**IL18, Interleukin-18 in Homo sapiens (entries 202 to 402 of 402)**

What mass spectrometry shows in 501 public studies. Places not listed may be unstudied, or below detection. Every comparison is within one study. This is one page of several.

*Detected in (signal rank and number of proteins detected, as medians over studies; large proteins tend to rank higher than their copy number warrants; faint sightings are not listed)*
- vertebra bone marrow: #2300 of 5400 (1 study)
- kidney: #2500 of 6400 (1 study)
- SK-HEP-1 cells: #1900 of 3600 (1 study)
- adipose tissue mast cells: #1700 of 3000 (1 study)
- NCI-H1975 cells: #2800 of 7900 (1 study)
- SNU-C5 cells: #2800 of 8000 (1 study)
- Kasumi-1 cells: #2100 of 4500 (1 study)
- bladder cancer cell lines: #2200 of 4900 (1 study)
- meningioma: #1500 of 2100 (1 study)
- primary hepatocytes: #1800 of 3300 (2 studies, 680 to 3000)
- OCI cells: #1700 of 2900 (1 study)
- colorectal cancer organoids: #2500 of 6200 (1 study)
- exocrine pancreas: #2600 of 6700 (1 study)
- esophageal epithelium: #1600 of 2500 (1 study)
- blood: #1900 of 3400 (1 study)
- ACHN cells: #1900 of 3400 (1 study)
- breast tumor: #2300 of 4900 (1 study)
- H1975 cells: #1800 of 3000 (1 study)
- neutrophils: #1800 of 3100 (4 studies, 990 to 2000)
- low-density neutrophils: #1900 of 3200 (1 study)
- KG-1a cells: #2600 of 6000 (1 study)
- Burkitt lymphoma tumor: #2300 of 4900 (1 study)
- HCCLM3 cells: #2600 of 5800 (1 study)
- rectal cancer: #2200 of 4000 (1 study)
- T47D cells: #2600 of 5600 (5 studies, 1600 to 4500)
- UMRC-2 cells: #1700 of 2400 (1 study)
- U937 cells: #2500 of 5400 (6 studies, 1300 to 3700)
- pancreatic tumor: #3100 of 8200 (2 studies, 1700 to 4600)
- THP-1 macrophages: #2500 of 5200 (8 studies, middle half 2200 to 2700)
- monocytes: #1900 of 3000 (1 study)
- A431 cells: #3200 of 8000 (2 studies, 2200 to 4100)
- melanoma: #2800 of 6100 (2 studies, 2100 to 3500)
- colon mucosa: #2400 of 4600 (2 studies, 2300 to 2500)
- aortic smooth muscle cells: #2600 of 5300 (1 study)
- A431/CCKBR cells: #2100 of 3500 (1 study)
- gastric cancer cell lines: #3100 of 7500 (1 study)
- OE19 cells: #2100 of 3200 (1 study)
- CD34+ hematopoietic stem/progenitor cells: #3100 of 7000 (1 study)
- MV4-11 cells: #3300 of 8100 (2 studies)
- THP-1 macrophages (Homo sapiens with Vaccinia virus): #3100 of 7200 (1 study)
- skin mast cells: #2000 of 2900 (1 study)
- HT-29 cells: #3600 of 9100 (3 studies, 1100 to 3900)
- iPSC-derived macrophages: #3000 of 6400 (2 studies, 1600 to 4400)
- KG-1 cells: #2900 of 6000 (1 study)
- colorectal adenoma: #2700 of 5200 (2 studies, 2500 to 2900)
- ileum: #2200 of 3500 (1 study)
- kidney cortex: #2300 of 3600 (2 studies, 420 to 4100)
- placenta barrier model: #3200 of 7000 (1 study)
- urinary bladder: #2600 of 4600 (1 study)
- MDA-MB-468 cells: #3100 of 6200 (4 studies, 2300 to 3800)
- nasal mucosa: #2500 of 4000 (1 study)
- SCaBER cells: #2900 of 5400 (1 study)
- U1 cells (Homo sapiens with Human immunodeficiency virus 1): #3200 of 6400 (1 study)
- THP-1 cells: #3100 of 6100 (7 studies, 2200 to 3200)
- SW1463 cells: #3700 of 8600 (1 study)
- KM12L4a cells: #3000 of 5600 (1 study)
- breast: #3100 of 5900 (1 study)
- enteroids: #3200 of 6300 (1 study)
- colon organoids: #3500 of 7400 (1 study)
- GP2d cells: #3200 of 6200 (1 study)
- jejunal enteroids: #3400 of 6700 (1 study)
- MIA PaCa-2 cells: #3000 of 5300 (2 studies, 620 to 5500)
- ARPE-19 cells: #3400 of 6600 (2 studies, 1900 to 4800)
- iPSC-derived cardiomyocytes: #3400 of 6500 (1 study)
- HK-2 cells (Homo sapiens with Severe acute respiratory syndrome coronavirus 2): #2800 of 4300 (1 study)
- peripheral blood mononuclear cells: #3400 of 6500 (2 studies, 3200 to 3600)
- CD34+ bone marrow cells: #2700 of 4100 (1 study)
- intestinal organoid monolayers (Homo sapiens with microbial community): #3400 of 6300 (1 study)
- BT-20 cells: #2700 of 4000 (1 study)
- Huh7 cells (Homo sapiens with Severe acute respiratory syndrome coronavirus 2): #2800 of 4200 (1 study)
- BT-549 cells: #3000 of 4800 (1 study)
- pancreatic stellate cells: #2900 of 4200 (1 study)
- OCI-AML2 cells: #3200 of 5200 (2 studies, 2400 to 4100)
- HepG2 cells: #3800 of 7300 (5 studies, 740 to 5100)
- liver: #3500 of 6000 (7 studies, 3100 to 4000)
- SET-2 cells: #3500 of 5900 (1 study)
- kidney tubules: #3200 of 5000 (1 study)
- SU.86.86 cells: #4100 of 7900 (1 study)
- BT-474 cells: #3500 of 5600 (3 studies, 2700 to 3700)
- peripheral blood leukemia cells: #3500 of 5700 (2 studies)
- bile duct: #3200 of 4600 (1 study)
- N/TERT-1 keratinocytes: #3900 of 6900 (1 study)
- A-498 cells: #3400 of 5300 (2 studies, 1800 to 5000)
- transplanted colon organoids: #3200 of 4700 (1 study)
- granulosa cells: #3600 of 5700 (1 study)
- HL-60 cells: #3500 of 5500 (2 studies, 3200 to 3900)
- PLB-985 cells: #3700 of 5900 (1 study)
- ovarian tumor: #4300 of 7300 (3 studies, 1900 to 4500)
- KYSE-270 cells: #4700 of 8300 (1 study)
- SW620 cells: #4200 of 6800 (1 study)
- microglia: #4600 of 7200 (1 study)
- SK-MEL-2 cells: #4500 of 6600 (1 study)
- A375 cells: #5200 of 9000 (1 study)
- thoracic aorta: #4700 of 6800 (1 study)
- cultured cancer cells: #5500 of 8300 (1 study)
- HEK293 cells: #6300 of 9800 (2 studies, 5900 to 6700)

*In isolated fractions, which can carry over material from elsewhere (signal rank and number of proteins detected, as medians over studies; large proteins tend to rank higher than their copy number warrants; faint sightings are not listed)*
- HBEC34-KT cells, culture medium: #490 of 5000 (1 study)
- AsPC-1 cells, culture medium: #320 of 1300 (1 study)
- pancreatic ductal adenocarcinoma cells, secretome: #500 of 3100 (1 study)
- ARPE-19 cells, extracellular vesicles: #470 of 1700 (1 study)
- U2OS cells, microtubule-enriched residue: #620 of 2800 (1 study)
- U2OS cells, mitochondria-enriched membranes: #970 of 3900 (1 study)
- nasal epithelial cells, mucus: #1000 of 4000 (1 study)
- bronchial epithelial cells, mucus: #1100 of 4000 (1 study)
- A549 cells, early endosomes (Homo sapiens with Influenza A virus): #1600 of 7400 (1 study)
- A549 cells, late endosomes (Homo sapiens with Influenza A virus): #1600 of 7200 (1 study)

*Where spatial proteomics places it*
- cytosol: U2OS cells, NCI-H1975 cells, HaCaT cells, A549 cells

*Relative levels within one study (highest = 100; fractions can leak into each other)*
- ovary cancer cell lines 100, pancreas cancer cell lines 90, esophagus cancer cell lines 77, thyroid cancer cells 77, down to soft tissue cancer cell lines 9
- HCC1937 cells 100, HCC1954 cells 73, SK-BR-3 cells 44, HCC70 cells 34, down to MCF7 cells 18
- SUM149PT cells 100, HCC1143 cells 68, BT-20 cells 60, T47D cells 40, down to MCF7 cells 19
- HCC1937 cells 100, MDA-MB-468 cells 70, SUM185PE cells 36, MDA-MB-231 cells 35, down to HCC2157 cells 15
- Caki-2 cells 100, A-498 cells 26, ACHN cells 24, Caki-1 cells 13
- ME-1 cells 100, KG-1a cells 50, KG-1 cells 39, HL-60 cells 29, down to ML-2 cells 7
- CAL-33 cells 100, Jurkat cells 4
- U2OS cells 100, HCT116 cells 20, HEK293T cells 3, RPE1 cells 3
- HLE cells 100, SNU-182 cells 72, HuH-1 cells 52, PLC/PRF/5 cells 37, down to HepG2 cells 1
- NCI-H2030 cells 100, A431 cells 51, NCI-H1975 cells 34, SK-MEL-2 cells 14, down to LPS141 cells 4
- AsPC-1 cells 100, SW1990 cells 50, PANC-1 cells 40, HPAC cells 22, down to Panc 10.05 cells 14
- NCI-H1437 cells culture medium 100, NCI-H1975 cells culture medium 45, NCI-H23 cells culture medium 20
- CaOV3 cells 100, IGROV1 cells 87, JHOC-5 cells 81, SK-OV-3 cells 64, down to OVSAHO cells 20
- MCF10A cells 100, MDA-MB-231 cells 13, BT-549 cells 2

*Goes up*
- human A549 lung adenocarcinoma cells; dexamethasone (1 µM, 48 h) vs untreated: 2.1× (n=4)
- human A549-ACE2 cells; SARS-CoV-2 infection (24 h) vs mock: 1.8× (n=4)
- ascending colon biopsies from pediatric patients; Crohn's disease affected area vs control: 2.2× (n=32)
- human ASC/TERT1 adipose-derived mesenchymal stem cells carrying an empty vector; osteogenic induction for 14 days vs growth medium (day 0), mock control cells: quantified only in mock day 14 (n=3)
- surgically resected breast tissue from patients with triple-negative breast cancer; triple-negative breast tumor vs matched adjacent non-tumor tissue: 4.2× (n=9)
- human Calu-3 cells; SARS-CoV-2 infection (24 h) vs mock: 2.3× (n=3)
- differentiated epithelial cells of human colon organoids grown in vitro vs stem cells of human colon organoids grown in vitro; differentiated cells vs stem cells: 2.7× (n=3)
- cultured human cancer cells carrying mutant p53 R273H; p62 knockdown vs control shRNA: 1.8× (n=2)
- cultured human cancer cells carrying mutant p53 R273H; p53 and p62 double knockdown vs control shRNA: 1.7× (n=2)
- microdissected parenchymal regions of pancreas from pancreatic ductal adenocarcinoma patients; neoplastic parenchyma vs histologically healthy acinar parenchyma: 1.8× (n=9)
- human fibroblast cells; Sendai virus (6 h) vs uninfected: 1.6× (n=2)
- human fibroblast cells; Sendai virus (8 h) vs uninfected: 2.7× (n=2)
- patient-derived GNS166 glioma stem cells cultured as adherent neural stem cell cultures; 5 µM FRB44 vs untreated: 1.9× (n=4)
- patient-derived GNS166 glioma stem cells cultured as adherent neural stem cell cultures; 5 µM FRB56 vs untreated: 1.7× (n=4)
- human HCC827 lung adenocarcinoma cells; gefitinib-resistant HCC827/GR vs parental HCC827: 3.1× (n=3)
- human HCT116 colorectal cancer cells; BRG1 knockout after 8 months vs early time point: 2.3× (n=2)
- human HCT116 colorectal cancer cells; CSC-enriched spheroids in serum-free 3D culture vs adherent parental cells in serum-containing medium: 1.9× (n=3)
- CD34-positive hematopoietic stem cells from mobilized peripheral blood of healthy donors, expanded in vitro; 14 days on 3D PDMS scaffolds vs day 0: 2.7× (n=4)
- culture medium of differentiated human HepaRG cells; 10 µM tebufenpyrad vs DMSO solvent control, 24 h: 3.4× (n=3)
- human HL-60 clone 15 cells; sodium butyrate (0.5 mM, 5 days) vs undifferentiated: 1.6× (n=4)
- human HL-60 clone 15 cells; sodium butyrate plus IL-5 (5 days) vs undifferentiated: 1.7× (n=4)
- human Huh7.5 hepatoma cells transduced with lentivirus; dengue virus 2 infection vs mock, in empty-vector control cells: quantified only in control DENV (n=5)
- preterm infant-derived intestinal epithelial organoid monolayers; live pathobiont cocktail (24 h) vs no treatment: 1.9× (n=3)
- human Ff-I01 iPSCs differentiated into hepatocyte-like cells in 2D culture; day 17 of differentiation vs day 0 iPSCs: 8.7× (n=2)
- human Ff-I01 iPSCs differentiated into hepatocyte-like cells in 2D culture; day 21 of differentiation vs day 0 iPSCs: 30× (n=3)
- human jejunal enteroids derived from adult stem cells; apical-out suspension culture vs Matrigel culture, both in differentiation medium for 6 days: 2.9× (n=4)
- human K029A melanoma cells; chronic BRAF-inhibitor resistant vs parental, both DMSO-treated: 13× (n=3)
- human KGN granulosa tumor cells; PUM2 siRNA vs non-targeting siRNA: 1.5× (n=3)
- adjacent non-tumour kidney tissue from patients with chromophobe renal cell carcinoma; chromophobe renal cell carcinoma tumour vs adjacent healthy kidney tissue: quantified only in chRCC tumour (n=10)
- liver tissue of adults; autoimmune hepatitis vs metabolic dysfunction-associated steatotic liver disease: 1.5× (n=15)
- human MDA-MB-231 breast cancer cells; palbociclib (7 days) vs DMSO, in serum-containing medium: 1.5× (n=2)
- human MDA-MB-231 breast cancer cells; palbociclib (7 days) vs DMSO, serum-free medium for the last 24 h: 1.4× (n=3)
- human MDA-MB-231 triple-negative breast cancer cells; radioresistant vs parental (radiosensitive): 11× (n=3)
- in vitro polarized macrophages derived from blood monocytes of healthy donors; M1 polarization (LPS + IFN-gamma) vs M2 polarization (IL-4 + IL-13): 1.7× (n=3)
- monocyte-derived myeloid cells from healthy human blood donors; CAF-induced MDSC vs immature dendritic cells: 5.2× (n=3)
- human OCI-Ly18 diffuse large B cell lymphoma cells; DOT1L inhibitor plus EZH2 inhibitor vs DMSO: 1.6× (n=4)
- human OE33 oesophageal adenocarcinoma cells; radioresistant OE33R vs parental radiosensitive OE33P: 1.9× (n=4)
- human high-grade serous ovarian cancer cells; BCL2 inhibitor (72 h) vs DMSO: 1.9× (n=3)
- human high-grade serous ovarian cancer cells; MEK inhibitor (72 h) vs DMSO: 1.6× (n=3)
- pancreatic cells differentiated in vitro from human embryonic stem cell line HUES8; day 59 duct-like organoids vs day 13 pancreatic progenitors: 4.1× (n=3)
- human induced pluripotent stem cell-derived retinal pigment epithelium monolayers; 48 h after enzymatic dissociation vs undissociated monolayer: 3× (n=3)
- human SK-BR-3 breast cancer cells; lapatinib plus human serum vs lapatinib alone: 1.6× (n=2)
- human SKBR3 cells; 10-fold excess cysteine vs complete medium (24 h): 1.6× (n=3)
- human SKOV3-IP1 ovarian cancer cells; 500 nM decitabine vs untreated: 2.1× (n=3)
- sonicate fluid from arthroplasty components removed at revision surgery from people; periprosthetic joint infection vs non-infectious arthroplasty failure: 2.4× (n=24)
- human SUM159 breast cancer cells; MZ1-resistant vs parental: 1.8× (n=4)
- human SW620 colorectal adenocarcinoma cells vs human SW480 colorectal adenocarcinoma cells; SW620 vs SW480 cells: 1.5× (n=3)
- PMA-differentiated human THP-1 macrophages vs human THP-1 cells; PMA-differentiated M0 macrophages vs undifferentiated THP-1 monocytes: 1.6× (n=3)
- human naive pluripotent stem cells differentiated in 2D culture toward trophectoderm; 2% DMSO vs N2B27 medium without DMSO: 2.5×
- human BTS11 blastocyst-derived trophoblast stem cells; BAP1 overexpression vs control: 1.9× (n=3)

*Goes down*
- human 22Rv1 prostate cancer cells vs human RWPE-1 benign prostate epithelial cells; 22Rv1 prostate cancer cells vs benign RWPE-1 cells, both in MEM: quantified only in RWPE-1 MEM (n=3)
- purified blood neutrophil granulocytes from humans; chronic granulomatous disease vs healthy: 1.7× (n=5)
- human BT-549 breast cancer cells vs human MCF-10A breast epithelial cells; BT-549 triple-negative breast cancer cells vs non-tumorigenic MCF-10A cells: 41× (n=9)
- human Caki-1 clear cell renal carcinoma cells; ERRα shRNA knockdown vs control shRNA: 5.9× (n=3)
- cultured human cells; FBL knockdown vs scrambled control, 96 h: 1.3× (n=3)
- esophageal biopsies from people; active eosinophilic esophagitis vs controls without active disease: 2.6× (n=15)
- human induced pluripotent stem cells 201B7 vs human dermal fibroblasts HDF1388 in culture; iPSC 201B7 vs parental dermal fibroblasts: quantified only in Fibroblasts (n=3)
- human LNCaP prostate cancer cells vs human RWPE-1 benign prostate epithelial cells; LNCaP prostate cancer cells vs benign RWPE-1 cells, both in MEM: 22× (n=3)
- human MCF10A cells; TGF-β1 (10 days) vs untreated: 1.3× (n=2)
- human MDA-MB-231 breast cancer cells vs human MCF-10A breast epithelial cells; MDA-MB-231 triple-negative breast cancer cells vs non-tumorigenic MCF-10A cells: 7.7× (n=9)
- human MOLM-14 acute myeloid leukemia cells; 100 nM crenolanib vs DMSO control: 1.4× (n=3)
- human PANC-1 pancreatic cancer cells; PRLX-93936 (500 nM, 10 h) vs DMSO: 1.5× (n=3)
- human PaTu-8902 pancreatic cancer cells; 5 uM brequinar (24 h) vs DMSO: 1.4× (n=3)
- human PaTu-8902 pancreatic cancer cells; 500 nM brequinar (7 days) vs DMSO: 1.7× (n=3)
- human PC3 prostate cancer cells vs human RWPE-1 benign prostate epithelial cells; PC3 prostate cancer cells vs benign RWPE-1 cells, both in MEM: 3.2× (n=3)
- full-thickness skin biopsies from leg wounds of healthy older adults; 2 days after wounding vs 1 day after wounding: 1.4× (n=14)
- human SK-MEL-2 melanoma cells; CDS2 knockout vs control sgRNA: 1.9× (n=4)
- human U251 glioblastoma cells; 10 µM L41 (72 h) vs untreated: 1.6× (n=3)
- human U251 glioblastoma cells under continuous temozolomide treatment; temozolomide for 6 days vs untreated: 1.8× (n=5)

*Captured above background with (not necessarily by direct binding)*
- anti-GFP pull-downs from human U2OS cells; GFP-VPS4a pull-down vs GFP control pull-down: quantified only in VPS4a bait (n=3)

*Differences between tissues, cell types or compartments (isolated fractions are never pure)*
- Homo sapiens; HCT116 vs HCT15 cells, both with BSA vehicle: 1.9× higher (n=6)
- Homo sapiens; HepG2 cells vs PH5CH hepatocytes: 3.4× lower (n=3)
- Homo sapiens; HLE cells vs PH5CH hepatocytes: 12× higher (n=3)
- Homo sapiens; Huh-7 Lunet hepatoma cells vs HEK293 cells: quantified only in Huh-7 Lunet (n=4)
- Homo sapiens; KURAMOCHI vs OVSAHO cells: quantified only in OVSAHO (n=6)
- Homo sapiens; KURAMOCHI vs NIHOVCAR3 cells: quantified only in NIHOVCAR3 (n=6)
- Homo sapiens; KURAMOCHI vs CAOV3 cells: quantified only in CAOV3 (n=6)
- Homo sapiens; islets vs exocrine tissue, non-pregnant: 2.6× lower (n=6)
- Homo sapiens; skull vs vertebra: 1.5× lower (n=15)